Pseudomonas putida Hydrolase_4 domain-containing protein (PP_1310)

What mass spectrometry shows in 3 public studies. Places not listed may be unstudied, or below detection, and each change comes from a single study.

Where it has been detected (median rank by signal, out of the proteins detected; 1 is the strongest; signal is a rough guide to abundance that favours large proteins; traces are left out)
• cultured cells; #1800 of 2600 (3 studies, 1800 to 2000)

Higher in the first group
• Pseudomonas putida KT2440 cells in early exponential growth; 30 mM NaF vs no NaF in PP_3125 deletion: 1.8× (n=3)
• Pseudomonas putida KT2440 cells in early exponential growth; 0.2 mM NaF vs no NaF in crcB deletion: 1.8× (n=3)